# Hen egg vitelline membrane after 28 days of refrigerated storage compared with freshly laid eggs

The vitelline membrane separates yolk from albumen, and its strength declines as eggs age. This comparison sets membranes from eggs held for 28 days at 4°C against membranes from freshly laid eggs. Each sample pools the washed, freeze-dried membranes of four eggs.

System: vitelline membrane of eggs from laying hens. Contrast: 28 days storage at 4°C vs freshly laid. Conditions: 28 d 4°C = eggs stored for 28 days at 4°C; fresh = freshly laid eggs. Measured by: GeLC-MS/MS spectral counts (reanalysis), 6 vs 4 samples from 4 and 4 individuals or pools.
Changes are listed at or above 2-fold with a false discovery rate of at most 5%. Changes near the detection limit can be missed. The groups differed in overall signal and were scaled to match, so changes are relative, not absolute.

Of 154 proteins compared, 1 was higher and 3 lower in “28 d 4°C” than in “fresh”.

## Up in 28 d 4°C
  OC17 – Ovocleidin-17 [V5NUE7] — 4.7-fold, 6/6 agree

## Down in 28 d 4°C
  PKLR – Pyruvate kinase [A0A8V0ZG96] — 18-fold, 6/6 agree
  APOB – Apolipoprotein B [P11682] — 11-fold, 6/6 agree
  PTN – Pleiotrophin [P32760] — 7.8-fold, 6/6 agree

Ovocleidin-17, a C-type lectin best known from the eggshell matrix, rises during cold storage. Pyruvate kinase, apolipoprotein B and pleiotrophin fall. These are spectral counts, so large folds are imprecise for proteins with few spectra.